Protein content of kidney cortex from a fasted control mouse (1 to 278 of 1671)

Kidney cortex was taken from a fasted control mouse. It served as the comparison animal in a study of mice in which O-GlcNAc transferase (Ogt) can be deleted from proximal tubule cells with a drug. The cortex is dominated by proximal tubules, which reabsorb filtered solutes and carry out gluconeogenesis and fatty acid oxidation during fasting.

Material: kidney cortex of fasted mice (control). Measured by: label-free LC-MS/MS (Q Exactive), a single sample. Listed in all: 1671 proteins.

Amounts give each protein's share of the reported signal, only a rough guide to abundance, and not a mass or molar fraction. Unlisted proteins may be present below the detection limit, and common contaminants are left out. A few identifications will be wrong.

| symbol | name | amount (%) |
| --- | --- | --- |
| Alb | Albumin | 2.8 |
| Atp5f1b | ATP synthase F(1) complex catalytic subunit beta, mitochondrial | 2.7 |
| Acsm2/Chat/Zgpat | Acyl-coenzyme A synthetase ACSM2, mitochondrial | 2.5 |
| Aldob | Fructose-bisphosphate aldolase B | 2.1 |
| Atp5f1a/Exoc6b/Lats2 | ATP synthase F(1) complex subunit alpha, mitochondrial | 1.7 |
| Ass1 | Argininosuccinate synthase | 1.7 |
| Gapdh/Gapdhs | Glyceraldehyde-3-phosphate dehydrogenase | 1.6 |
| Hbb-b1/Hbb-b2/Hbb-y | Hemoglobin subunit beta-1 | 1.6 |
| Atp1a1/Atp4a/Atp1a3/… | Sodium/potassium-transporting ATPase subunit alpha-1 | 1.4 |
| Aldh6a1/Myo5b | Methylmalonate-semialdehyde/malonate-semialdehyde dehydrogenase [acylating], mitochondrial | 1.4 |
| Actb | Actin, cytoplasmic 1 | 1.3 |
| Aco2/Abl2 | Aconitate hydratase, mitochondrial | 1.1 |
| Hba/Hbz | Hemoglobin subunit alpha | 1.1 |
| Acox1 | Peroxisomal acyl-coenzyme A oxidase 1 | 1 |
| Ehhadh/Ctc1 | Peroxisomal bifunctional enzyme | 1 |
| Akr1a1 | Aldo-keto reductase family 1 member A1 | 1 |
| Acy3 | N-acyl-aromatic-L-amino acid amidohydrolase (carboxylate-forming) | 0.99 |
| Prdx5/Ckap5 | Peroxiredoxin-5, mitochondrial | 0.95 |
| Hspd1/Stra8 | 60 kDa heat shock protein, mitochondrial | 0.93 |
| Pc | Pyruvate carboxylase, mitochondrial | 0.92 |
| Lrp2/Avpr2 | Low-density lipoprotein receptor-related protein 2 | 0.81 |
| Eno1/Eno2/Eno3/… | Alpha-enolase | 0.77 |
| Slc27a2/Slc27a1 | Long-chain fatty acid transport protein 2 | 0.77 |
| Mdh2 | Malate dehydrogenase, mitochondrial | 0.76 |
| Acat1 | Acetyl-CoA acetyltransferase, mitochondrial | 0.75 |
| Mdh1 | Malate dehydrogenase, cytoplasmic | 0.7 |
| Pck1 | Phosphoenolpyruvate carboxykinase, cytosolic [GTP] | 0.68 |
| Aldh2/Aldh1a2/Smarca1/… | Aldehyde dehydrogenase, mitochondrial | 0.68 |
| Cat | Catalase | 0.63 |
| Rida | 2-iminobutanoate/2-iminopropanoate deaminase | 0.6 |
| Ldhb | L-lactate dehydrogenase B chain | 0.59 |
| Fbp1 | Fructose-1,6-bisphosphatase 1 | 0.58 |
| Cyp4b1 | Cytochrome P450 4B1 | 0.58 |
| Ndrg1 | Protein NDRG1 | 0.57 |
| Glud1 | Glutamate dehydrogenase 1, mitochondrial | 0.55 |
| Sdha | Succinate dehydrogenase [ubiquinone] flavoprotein subunit, mitochondrial | 0.55 |
| Akr1c21/Foxk1/Akr1c6/… | Aldo-keto reductase family 1 member C21 | 0.51 |
| Vdac1 | Non-selective voltage-gated ion channel VDAC1 | 0.5 |
| Sord | Sorbitol dehydrogenase | 0.5 |
| Etfa | Electron transfer flavoprotein subunit alpha, mitochondrial | 0.49 |
| Idh2/Sec31b | Isocitrate dehydrogenase [NADP], mitochondrial | 0.48 |
| Eef1a1/Eef1a2 | Elongation factor 1-alpha 1 | 0.48 |
| Hadh/Il9/Nploc4 | Hydroxyacyl-coenzyme A dehydrogenase, mitochondrial | 0.47 |
| Cltc | Clathrin heavy chain 1 | 0.47 |
| Ppia | Peptidyl-prolyl cis-trans isomerase A | 0.46 |
| Tpi1 | Triosephosphate isomerase | 0.43 |
| Acaa2 | 3-ketoacyl-CoA thiolase, mitochondrial | 0.42 |
| Uqcrc1 | Cytochrome b-c1 complex subunit 1, mitochondrial | 0.41 |
| Aldh1l1/Aldh1l2 | Cytosolic 10-formyltetrahydrofolate dehydrogenase | 0.41 |
| Got2 | Aspartate aminotransferase, mitochondrial | 0.41 |
| Oxct1 | Succinyl-CoA:3-ketoacid coenzyme A transferase 1, mitochondrial | 0.41 |
| Pgk1/Pgk2 | Phosphoglycerate kinase 1 | 0.4 |
| Keg1 | Glycine N-acyltransferase-like protein Keg1 | 0.39 |
| Ldhd | Probable D-lactate dehydrogenase, mitochondrial | 0.38 |
| Cdh16 | Cadherin-16 | 0.38 |
| Pdzk1 | Na(+)/H(+) exchange regulatory cofactor NHE-RF3 | 0.38 |
| Ogdh | 2-oxoglutarate dehydrogenase complex component E1 | 0.37 |
| Ephx2 | Bifunctional epoxide hydrolase 2 | 0.36 |
| Hspa8/Hspa2 | Heat shock cognate 71 kDa protein | 0.35 |
| Prdx1/Prdx4 | Peroxiredoxin-1 | 0.35 |
| Acadm | Medium-chain specific acyl-CoA dehydrogenase, mitochondrial | 0.35 |
| Sardh | Sarcosine dehydrogenase, mitochondrial | 0.34 |
| Slc25a5/Slc25a31 | ADP/ATP translocase 2 | 0.33 |
| Idh1 | Isocitrate dehydrogenase [NADP] cytoplasmic | 0.33 |
| H2bc4/H2bc1/H2bc21 | Histone H2B type 1-C/E/G | 0.33 |
| Uqcrc2/Vmn2r116 | Cytochrome b-c1 complex subunit 2, mitochondrial | 0.33 |
| Inmt | Indolethylamine N-methyltransferase | 0.33 |
| Etfb | Electron transfer flavoprotein subunit beta | 0.32 |
| Aldh4a1 | Delta-1-pyrroline-5-carboxylate dehydrogenase, mitochondrial | 0.32 |
| Atp1b1/Fbh1 | Sodium/potassium-transporting ATPase subunit beta-1 | 0.32 |
| Cryz | Quinone oxidoreductase | 0.32 |
| Nudt19/Tbc1d32 | Acyl-coenzyme A diphosphatase NUDT19 | 0.32 |
| Mtco2 | Cytochrome c oxidase subunit 2 | 0.32 |
| Sptan1/Spta1 | Spectrin alpha chain, non-erythrocytic 1 | 0.31 |
| Pecr | Peroxisomal trans-2-enoyl-CoA reductase | 0.31 |
| Cox5a/Klhl15 | Cytochrome c oxidase subunit 5A, mitochondrial | 0.3 |
| Glyat | Glycine N-acyltransferase | 0.3 |
| Suclg2 | Succinate--CoA ligase [GDP-forming] subunit beta, mitochondrial | 0.3 |
| Myh9/Anks3 | Myosin-9 | 0.3 |
| Hspa9 | Stress-70 protein, mitochondrial | 0.29 |
| Q91V76 | Ester hydrolase C11orf54 homolog | 0.29 |
| Actn4/Actn3/Actn2 | Alpha-actinin-4 | 0.28 |
| Ivd/Drd5 | Isovaleryl-CoA dehydrogenase, mitochondrial | 0.28 |
| Aldh7a1 | Alpha-aminoadipic semialdehyde dehydrogenase | 0.28 |
| Atp6v1a | V-type proton ATPase catalytic subunit A | 0.28 |
| Gpx3/Gpx5 | Glutathione peroxidase 3 | 0.27 |
| Aldh9a1 | 4-trimethylaminobutyraldehyde dehydrogenase | 0.27 |
| Adh1/Fhad1 | Alcohol dehydrogenase 1 | 0.26 |
| Dld | Dihydrolipoyl dehydrogenase, mitochondrial | 0.26 |
| Aldoa/Aldoc | Fructose-bisphosphate aldolase A | 0.25 |
| Fah | Fumarylacetoacetase | 0.25 |
| Mif | Macrophage migration inhibitory factor | 0.25 |
| S100g | Protein S100-G | 0.24 |
| Ces1f | Carboxylesterase 1F | 0.24 |
| Gpx1/St8sia5/Gpx2 | Glutathione peroxidase 1 | 0.24 |
| Aass/P2rx3 | Alpha-aminoadipic semialdehyde synthase, mitochondrial | 0.24 |
| Atp6v1b2 | V-type proton ATPase subunit B, brain isoform | 0.24 |
| Dbi | Acyl-CoA-binding protein | 0.23 |
| Acadl | Long-chain specific acyl-CoA dehydrogenase, mitochondrial | 0.23 |
| Tkt | Transketolase | 0.23 |
| Cryl1 | Lambda-crystallin homolog | 0.23 |
| Hadha | Trifunctional enzyme subunit alpha, mitochondrial | 0.23 |
| Esd | S-formylglutathione hydrolase | 0.23 |
| Lap3 | Cytosol aminopeptidase | 0.22 |
| Ugt1a7/Ugt1a2/Ugt2a3 | UDP-glucuronosyltransferase 1A7 | 0.22 |
| Sptbn1/Nherf4 | Spectrin beta chain, non-erythrocytic 1 | 0.22 |
| Cyb5a | Cytochrome b5 | 0.21 |
| Ndufs1 | NADH-ubiquinone oxidoreductase 75 kDa subunit, mitochondrial | 0.21 |
| Atp5po | ATP synthase peripheral stalk subunit OSCP, mitochondrial | 0.21 |
| Fh | Fumarate hydratase, mitochondrial | 0.2 |
| Atp5pd | ATP synthase peripheral stalk subunit d, mitochondrial | 0.2 |
| Vil1 | Villin-1 | 0.2 |
| Gstp1/Gstp2 | Glutathione S-transferase P 1 | 0.2 |
| Acads | Short-chain specific acyl-CoA dehydrogenase, mitochondrial | 0.2 |
| Aco1/Ireb2 | Cytoplasmic aconitate hydratase | 0.19 |
| Vcp | Transitional endoplasmic reticulum ATPase | 0.19 |
| Ca2 | Carbonic anhydrase 2 | 0.19 |
| Bphl | Serine hydrolase BPHL | 0.19 |
| Hgd | Homogentisate 1,2-dioxygenase | 0.19 |
| Suclg1/Adgrg4 | Succinate--CoA ligase [ADP/GDP-forming] subunit alpha, mitochondrial | 0.19 |
| Cndp2 | Cytosolic non-specific dipeptidase | 0.19 |
| Ywhaz/Sfn | 14-3-3 protein zeta/delta | 0.18 |
| Ldha/Ldhc | L-lactate dehydrogenase A chain | 0.18 |
| Sod2 | Superoxide dismutase [Mn], mitochondrial | 0.18 |
| Hsd17b4 | Peroxisomal multifunctional enzyme type 2 | 0.18 |
| Cox4i1 | Cytochrome c oxidase subunit 4 isoform 1, mitochondrial | 0.18 |
| Slc25a3 | Solute carrier family 25 member 3 | 0.18 |
| Ces2c/Ces2e/Ces2a | Acylcarnitine hydrolase | 0.18 |
| P4hb/Src | Protein disulfide-isomerase | 0.18 |
| Atp5pb | ATP synthase peripheral stalk subunit b, mitochondrial | 0.18 |
| Cryzl2 | Quinone oxidoreductase-like protein 2 | 0.18 |
| Echs1 | Enoyl-CoA hydratase, mitochondrial | 0.18 |
| Atp5f1c | ATP synthase F(1) complex subunit gamma, mitochondrial | 0.17 |
| Cycs/Cyct | Cytochrome c, somatic | 0.17 |
| Pgam1 | Phosphoglycerate mutase 1 | 0.17 |
| Gpi | Glucose-6-phosphate isomerase | 0.17 |
| Decr1 | 2,4-dienoyl-CoA reductase [(3E)-enoyl-CoA-producing], mitochondrial | 0.17 |
| Hibadh | 3-hydroxyisobutyrate dehydrogenase, mitochondrial | 0.17 |
| Hspe1 | 10 kDa heat shock protein, mitochondrial | 0.16 |
| Pkm | Pyruvate kinase PKM | 0.16 |
| Gatm | Glycine amidinotransferase, mitochondrial | 0.16 |
| Gstm1 | Glutathione S-transferase Mu 1 | 0.16 |
| Pdia3 | Protein disulfide-isomerase A3 | 0.16 |
| Cyc1 | Cytochrome c1, heme protein, mitochondrial | 0.15 |
| Tkfc | Triokinase/FMN cyclase | 0.15 |
| Pebp1/Pbp2 | Phosphatidylethanolamine-binding protein 1 | 0.15 |
| Me1 | NADP-dependent malic enzyme | 0.15 |
| Isoc2a | Isochorismatase domain-containing protein 2A | 0.15 |
| Hspa5 | Endoplasmic reticulum chaperone BiP | 0.15 |
| Scp2 | Sterol carrier protein 2 | 0.15 |
| Tufm/Abcc3 | Elongation factor Tu, mitochondrial | 0.15 |
| Tagln2/Tagln3 | Transgelin-2 | 0.15 |
| Ddt | D-dopachrome decarboxylase | 0.15 |
| Prdx3 | Thioredoxin-dependent peroxide reductase, mitochondrial | 0.15 |
| Hspg2 | Basement membrane-specific heparan sulfate proteoglycan core protein | 0.15 |
| Calb1/Calb2 | Calbindin | 0.15 |
| Ggt1/Ppef2 | Glutathione hydrolase 1 proenzyme | 0.14 |
| Calr | Calreticulin | 0.14 |
| H4c1 | Histone H4 | 0.14 |
| Nherf1/Cnga4 | Na(+)/H(+) exchange regulatory cofactor NHE-RF1 | 0.14 |
| Abat/Top3a | 4-aminobutyrate aminotransferase, mitochondrial | 0.14 |
| Anpep | Aminopeptidase N | 0.14 |
| Gk/Emb/Gk2 | Glycerol kinase | 0.14 |
| Cs | Citrate synthase, mitochondrial | 0.14 |
| Pccb | Propionyl-CoA carboxylase beta chain, mitochondrial | 0.14 |
| Pdha1 | Pyruvate dehydrogenase E1 component subunit alpha, somatic form, mitochondrial | 0.14 |
| Amacr/Pnpla6/Tshz1 | Alpha-methylacyl-CoA racemase | 0.14 |
| Aldh8a1 | 2-aminomuconic semialdehyde dehydrogenase | 0.14 |
| Hsp90ab1/Iqca1l/Ep300 | Heat shock protein HSP 90-beta | 0.14 |
| Pcca | Propionyl-CoA carboxylase alpha chain, mitochondrial | 0.14 |
| Sdhb/Rhbdl2 | Succinate dehydrogenase [ubiquinone] iron-sulfur subunit, mitochondrial | 0.13 |
| Khk | Ketohexokinase | 0.13 |
| Cox5b | Cytochrome c oxidase subunit 5B, mitochondrial | 0.13 |
| Tln1/Ift140 | Talin-1 | 0.13 |
| Pipox | Peroxisomal sarcosine oxidase | 0.13 |
| Gatd3 | Glutamine amidotransferase-like class 1 domain-containing protein 3, mitochondrial | 0.13 |
| Ndufv1 | NADH dehydrogenase [ubiquinone] flavoprotein 1, mitochondrial | 0.13 |
| Flnb | Filamin-B | 0.12 |
| Aifm1 | Apoptosis-inducing factor 1, mitochondrial | 0.12 |
| Mep1a | Meprin A subunit alpha | 0.12 |
| Lactb2 | Endoribonuclease LACTB2 | 0.12 |
| Tf | Serotransferrin | 0.12 |
| Sult1d1/Sult1c1/Slitrk3 | Sulfotransferase 1 family member D1 | 0.12 |
| Dlst | Dihydrolipoyllysine-residue succinyltransferase component of 2-oxoglutarate dehydrogenase complex, mitochondrial | 0.12 |
| Cox6b1 | Cytochrome c oxidase subunit 6B1 | 0.12 |
| Idh3a | Isocitrate dehydrogenase [NAD] subunit alpha, mitochondrial | 0.12 |
| Acsm1 | Acyl-coenzyme A synthetase ACSM1, mitochondrial | 0.12 |
| Immt | MICOS complex subunit Mic60 | 0.12 |
| Prdx6 | Peroxiredoxin-6 | 0.12 |
| Mthfd1/Mthfd1l | C-1-tetrahydrofolate synthase, cytoplasmic | 0.12 |
| Dlat | Dihydrolipoyllysine-residue acetyltransferase component of pyruvate dehydrogenase complex, mitochondrial | 0.12 |
| Psap | Prosaposin | 0.12 |
| Eef2 | Elongation factor 2 | 0.11 |
| Lyz2/Lyz1 | Lysozyme C-2 | 0.11 |
| Akr7a2 | Aflatoxin B1 aldehyde reductase member 2 | 0.11 |
| Hnrnpa2b1 | Heterogeneous nuclear ribonucleoproteins A2/B1 | 0.11 |
| Hint1 | Adenosine 5'-monophosphoramidase HINT1 | 0.11 |
| Asl/Dact3 | Argininosuccinate lyase | 0.11 |
| Pdhb | Pyruvate dehydrogenase E1 component subunit beta, mitochondrial | 0.11 |
| Grhpr | Glyoxylate reductase/hydroxypyruvate reductase | 0.11 |
| Nnt | NAD(P) transhydrogenase, mitochondrial | 0.11 |
| Calm1/Calml3 | Calmodulin-1 | 0.11 |
| Chdh | Choline dehydrogenase, mitochondrial | 0.11 |
| Ahcy | Adenosylhomocysteinase | 0.11 |
| Acadvl | Very long-chain specific acyl-CoA dehydrogenase, mitochondrial | 0.11 |
| Ndufa10 | NADH dehydrogenase [ubiquinone] 1 alpha subcomplex subunit 10, mitochondrial | 0.11 |
| Selenbp1 | Methanethiol oxidase | 0.11 |
| Gpd1 | Glycerol-3-phosphate dehydrogenase [NAD(+)], cytoplasmic | 0.11 |
| Vcl/Jagn1 | Vinculin | 0.1 |
| Sucla2 | Succinate--CoA ligase [ADP-forming] subunit beta, mitochondrial | 0.1 |
| Bpnt1 | 3'(2'),5'-bisphosphate nucleotidase 1 | 0.1 |
| Gstz1 | Maleylacetoacetate isomerase | 0.1 |
| Uqcrfs1 | Cytochrome b-c1 complex subunit Rieske, mitochondrial | 0.099 |
| Ywhae | 14-3-3 protein epsilon | 0.099 |
| Xylb | Xylulose kinase | 0.099 |
| Abhd14b | Putative protein-lysine deacylase ABHD14B | 0.098 |
| Ezr | Ezrin | 0.098 |
| Acsm3 | Acyl-coenzyme A synthetase ACSM3, mitochondrial | 0.098 |
| Mtarc2/Mtarc1 | Mitochondrial amidoxime reducing component 2 | 0.097 |
| Cubn | Cubilin | 0.096 |
| Ak2 | Adenylate kinase 2, mitochondrial | 0.096 |
| Acss1 | Acetyl-coenzyme A synthetase 2-like, mitochondrial | 0.095 |
| Slc4a4/Slc4a10 | Electrogenic sodium bicarbonate cotransporter 1 | 0.094 |
| Cyb5b | Cytochrome b5 type B | 0.093 |
| Pfn1 | Profilin-1 | 0.093 |
| Atp5f1d | ATP synthase F(1) complex subunit delta, mitochondrial | 0.093 |
| Nme2 | Nucleoside diphosphate kinase B | 0.093 |
| Sod1 | Superoxide dismutase [Cu-Zn] | 0.092 |
| Acox3/Trim9 | Peroxisomal acyl-coenzyme A oxidase 3 | 0.092 |
| Dhrs4/Trappc11 | Dehydrogenase/reductase SDR family member 4 | 0.092 |
| Txn | Thioredoxin | 0.092 |
| Cpt2/Orm1 | Carnitine O-palmitoyltransferase 2, mitochondrial | 0.091 |
| Hadhb/Armt1 | Trifunctional enzyme subunit beta, mitochondrial | 0.091 |
| Ndufs2 | NADH dehydrogenase [ubiquinone] iron-sulfur protein 2, mitochondrial | 0.091 |
| Ugt3a2 | UDP-glucuronosyltransferase 3A2 | 0.091 |
| Phb1 | Prohibitin 1 | 0.089 |
| Gsta2/Gsta1 | Glutathione S-transferase A2 | 0.089 |
| Ces1d | Carboxylesterase 1D | 0.088 |
| Dpep1 | Dipeptidase 1 | 0.087 |
| Gsr | Glutathione reductase, mitochondrial | 0.087 |
| Ethe1 | Persulfide dioxygenase ETHE1, mitochondrial | 0.086 |
| Uqcrh | Cytochrome b-c1 complex subunit 6, mitochondrial | 0.085 |
| Aadat | Kynurenine/alpha-aminoadipate aminotransferase, mitochondrial | 0.085 |
| Msra | Mitochondrial peptide methionine sulfoxide reductase | 0.085 |
| Ech1 | Delta(3,5)-Delta(2,4)-dienoyl-CoA isomerase, mitochondrial | 0.084 |
| Hsd17b10 | 3-hydroxyacyl-CoA dehydrogenase type-2 | 0.082 |
| Gdi2 | Rab GDP dissociation inhibitor beta | 0.082 |
| Mccc1 | Methylcrotonoyl-CoA carboxylase subunit alpha, mitochondrial | 0.082 |
| Hsp90b1 | Endoplasmin | 0.081 |
| Ctsb | Cathepsin B | 0.081 |
| Atp5pf | ATP synthase peripheral stalk subunit F6, mitochondrial | 0.081 |
| Nipsnap1 | Protein NipSnap homolog 1 | 0.081 |
| Myl6/Myl1/Myl6b | Myosin light polypeptide 6 | 0.08 |
| Hsp90aa1 | Heat shock protein HSP 90-alpha | 0.08 |
| Abcd3 | ATP-binding cassette sub-family D member 3 | 0.08 |
| Slc25a13 | Electrogenic aspartate/glutamate antiporter SLC25A13, mitochondrial | 0.078 |
| Thnsl2/Mga | Threonine synthase-like 2 | 0.078 |
| Adh5/Adh7 | Alcohol dehydrogenase class-3 | 0.078 |
| Arhgdia | Rho GDP-dissociation inhibitor 1 | 0.078 |
| Fmo1/Fmo3 | Flavin-containing monooxygenase 1 | 0.077 |
| Vdac2 | Non-selective voltage-gated ion channel VDAC2 | 0.077 |
| Eci1 | Enoyl-CoA delta isomerase 1, mitochondrial | 0.077 |
| Hnrnpk | Heterogeneous nuclear ribonucleoprotein K | 0.076 |
| Fahd2a | Oxaloacetate tautomerase Fahd2a, mitochondrial | 0.076 |
| Cox6a1 | Cytochrome c oxidase subunit 6A1, mitochondrial | 0.075 |
| Dab2/Tex52 | Disabled homolog 2 | 0.073 |
| Tuba4a | Tubulin alpha-4A chain | 0.073 |
| Cfl1 | Cofilin-1 | 0.072 |
| Hint2 | Adenosine 5'-monophosphoramidase HINT2 | 0.072 |
| Etfdh | Electron transfer flavoprotein-ubiquinone oxidoreductase, mitochondrial | 0.071 |
| Nit2 | Omega-amidase NIT2 | 0.07 |
| Hmgcs2 | Hydroxymethylglutaryl-CoA synthase, mitochondrial | 0.07 |
| Gcdh | Glutaryl-CoA dehydrogenase, mitochondrial | 0.069 |
| Ndufa9 | NADH dehydrogenase [ubiquinone] 1 alpha subcomplex subunit 9, mitochondrial | 0.069 |
| Sfxn1 | Sideroflexin-1 | 0.068 |
| Cox7a2/Cux1 | Cytochrome c oxidase subunit 7A2, mitochondrial | 0.068 |
| Pter | N-acetyltaurine hydrolase | 0.068 |
| Hao2 | 2-Hydroxyacid oxidase 2 | 0.067 |

Proximal tubule markers rank high: the endocytic receptor megalin (Lrp2), the mitochondrial acyl-CoA synthetase Acsm2, and Na+/K+-ATPase. Gluconeogenic enzymes (Pck1, Fbp1, Pc) and mitochondrial and peroxisomal fatty acid oxidation enzymes are also prominent, which fits a fasted kidney. Albumin and hemoglobin come near the top because the tissue contains blood and filtered plasma protein.